## FAD/NAD(P)-binding domain-containing protein (MDHAR), Solanum lycopersicum

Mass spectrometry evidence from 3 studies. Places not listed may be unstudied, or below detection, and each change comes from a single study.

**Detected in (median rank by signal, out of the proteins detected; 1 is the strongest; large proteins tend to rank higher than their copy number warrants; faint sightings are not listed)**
* stamen: #690 of 2100 (1 study)
* leaf: #1100 of 2100 (1 study)

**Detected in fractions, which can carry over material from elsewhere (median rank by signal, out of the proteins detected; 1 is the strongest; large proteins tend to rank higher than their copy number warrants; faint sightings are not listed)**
* phloem exudate: #160 of 1900 (1 study)